Title: Asb15, Ankyrin repeat and SOCS box protein 15 in Mus musculus

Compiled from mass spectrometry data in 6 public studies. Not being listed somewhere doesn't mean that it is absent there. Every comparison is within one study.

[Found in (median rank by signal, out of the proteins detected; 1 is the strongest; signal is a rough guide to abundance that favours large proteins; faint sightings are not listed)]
- cancer-associated fibroblasts  rank 2300 of 5500 (1 study)
- quadriceps muscle  rank 2300 of 4700 (2 studies, 2000 to 2500)
- gastrocnemius muscle  rank 2600 of 4300 (2 studies, 2400 to 2700)
- right ventricle  rank 2800 of 4900 (1 study)

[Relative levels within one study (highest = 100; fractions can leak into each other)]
- fractions of neural stem cells: cytosol 100, whole 43